== Intestinal proteome of Caenorhabditis elegans glo-1 mutants compared with wild type ==

Single intestines from adult glo-1(zu391) mutants were compared with single wild-type intestines by label-free mass spectrometry. GLO-1 is a Rab32/38-family GTPase needed to form gut granules, the lysosome-related storage organelles of intestinal cells, and zu391 mutants largely lack them. Proteins that fall in the mutant are therefore candidate gut granule residents.

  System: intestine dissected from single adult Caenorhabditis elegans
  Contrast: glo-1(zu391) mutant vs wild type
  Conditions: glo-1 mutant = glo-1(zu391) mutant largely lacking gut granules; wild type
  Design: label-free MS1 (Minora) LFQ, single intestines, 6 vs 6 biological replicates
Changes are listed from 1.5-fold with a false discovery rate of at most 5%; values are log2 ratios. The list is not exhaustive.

Of 2155 proteins tested, 6 were higher and 7 lower in “glo-1 mutant” than in “wild type”.

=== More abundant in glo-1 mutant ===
  pgp-1 Multidrug resistance protein pgp-1 [P34712]  +5.2, 6/6 agree
  C34H4.2 CUB_2 domain-containing protein [O45143]  +1.7, 6/6 agree

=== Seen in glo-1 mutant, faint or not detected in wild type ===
  cyp-13A5 Putative cytochrome P450 CYP13A5 [Q27514]  6/6 replicates
  lbp-8 Fatty acid-binding protein homolog 8 [O02324]  6/6 replicates
  CELE_F09C8.1 Lipase_GDSL domain-containing protein [O01300]  5/6 replicates
  clec-210 C-type LECtin [Q9TXW7]  6/6 replicates

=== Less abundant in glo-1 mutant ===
  CELE_W05H9.1 Lysosome-Related Organelle protein [Q23179]  -3.3, 4/4 agree

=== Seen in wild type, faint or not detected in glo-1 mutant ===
  pgp-2 p-GlycoProtein related [A0A0K3AQN5]  6/6 replicates
  asp-12 Peptidase A1 domain-containing protein [O01531]  6/6 replicates
  haf-6 HAlF transporter (PGP related) [Q9BL17]  6/6 replicates
  mrp-3 Uncharacterized protein [Q19048]  5/6 replicates
  cdf-2 Cation Diffusion Facilitator family [Q22541]  5/6 replicates
  glo-1 Ras-related protein Rab [G5EBF0]  6/6 replicates

GLO-1 itself was not detected in the mutant, as expected. Several transporters known or proposed to sit on gut granules, including pgp-2, haf-6, cdf-2 and mrp-3, were also not detected in the mutant, and W05H9.1, annotated as a lysosome-related organelle protein, fell about tenfold. The multidrug transporter pgp-1 rose about 36-fold, and very few proteins changed overall.